## LAT-Twin-Strep-tag versus control pull-downs from mouse CD4+ T cells after 30 s of TCR stimulation

The endogenous LAT adaptor was tagged with a Twin-Strep-tag by CRISPR/Cas9 editing of primary mouse CD4+ T cells, which were then expanded long term. Tagged cells and unedited control cells were stimulated for 30 seconds with anti-CD3 and anti-CD4 antibodies cross-linked by a secondary antibody, lysed, and purified on Strep-Tactin beads. Once phosphorylated, LAT tyrosines serve as docking sites for SH2-domain proteins.

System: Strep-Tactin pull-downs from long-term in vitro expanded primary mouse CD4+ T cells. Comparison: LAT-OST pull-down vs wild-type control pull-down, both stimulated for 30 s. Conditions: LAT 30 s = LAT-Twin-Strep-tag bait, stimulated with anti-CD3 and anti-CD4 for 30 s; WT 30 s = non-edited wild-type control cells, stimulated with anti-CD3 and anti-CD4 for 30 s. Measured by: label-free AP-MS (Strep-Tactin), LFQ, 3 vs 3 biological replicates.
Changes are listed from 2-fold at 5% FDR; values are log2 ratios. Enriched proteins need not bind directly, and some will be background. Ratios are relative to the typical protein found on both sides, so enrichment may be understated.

Of 646 proteins tested, 3 were enriched.

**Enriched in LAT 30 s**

| Gene name | Protein name | Log2 fold change | Same direction in |
| --- | --- | --- | --- |
| Lat | Linker for activation of T-cells family member 1 | +12.0 | 3/3 |
| Inpp5d | Phosphatidylinositol 3,4,5-trisphosphate 5-phosphatase 1 | +11.3 | 3/3 |
| Grb2 | Growth factor receptor-bound protein 2 | +7.8 | 3/3 |

Besides the bait, GRB2 and the inositol 5-phosphatase SHIP1 (Inpp5d) are strongly enriched. GRB2 binds phosphorylated LAT through its SH2 domain and SHIP1 is a known GRB2 partner, so both fit a rapidly assembled LAT signalosome.